TG 16:0_18:4_18:1

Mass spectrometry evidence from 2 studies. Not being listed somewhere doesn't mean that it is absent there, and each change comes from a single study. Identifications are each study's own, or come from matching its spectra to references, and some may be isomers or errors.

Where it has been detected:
- blood plasma (Homo sapiens) — 1 study
- lung (Mus musculus) — 1 study
- lung (Mus musculus with Mycobacterium tuberculosis) — 1 study

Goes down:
- 12 weeks after Mycobacterium tuberculosis infection vs uninfected — lung of adult female BALB/c mice — 2.1× (n=5)